Title: YARS Tyrosine--tRNA ligase in Sus scrofa

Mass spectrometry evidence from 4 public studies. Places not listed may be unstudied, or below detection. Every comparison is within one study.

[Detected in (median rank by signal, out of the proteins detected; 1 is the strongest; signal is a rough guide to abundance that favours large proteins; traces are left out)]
• peripheral blood mononuclear cells [no. 320 of 2800 (1 study)]
• stomach fundus [no. 440 of 2400 (1 study)]
• stomach pylorus [no. 810 of 3000 (1 study)]
• duodenum [no. 1000 of 3500 (1 study)]
• right ventricle [no. 1200 of 5000 (1 study)]
• ileum [no. 1000 of 3300 (1 study)]
• right atrium [no. 1300 of 5200 (1 study)]
• left atrium [no. 1300 of 5200 (1 study)]
• left ventricle [no. 1300 of 5000 (1 study)]
• proximal colon [no. 1100 of 3500 (1 study)]
• distal colon [no. 1100 of 3200 (1 study)]
• cecum [no. 1200 of 3500 (1 study)]
• jejunum [no. 1500 of 3500 (1 study)]
• granulosa cells [no. 2400 of 4300 (1 study)]